Plasmodium falciparum Condensin complex subunit 2 (PF3D7_1304000) [C0H598]

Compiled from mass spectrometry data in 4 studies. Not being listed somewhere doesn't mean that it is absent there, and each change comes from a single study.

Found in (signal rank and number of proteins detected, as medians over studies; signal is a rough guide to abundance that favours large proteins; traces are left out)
• cultured cells (Plasmodium falciparum with Homo sapiens)  rank 1200 of 2500 (1 study)
• cultured cells  rank 2500 of 3800 (2 studies, 2200 to 2700)
• gametocytes  rank 3000 of 4300 (1 study)
• asexual blood stage (Plasmodium falciparum with Homo sapiens)  rank 3500 of 5900 (1 study)

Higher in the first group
• GD1 knockout vs wild type, day 5 [Plasmodium falciparum gametocytes in cultured human red blood cells]: 1.9-fold (n=5)

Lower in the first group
• DPL deletion vs wild type, day 12 [Plasmodium falciparum IGP2 gametocytes in cultured human red blood cells]: 2.1-fold (n=4)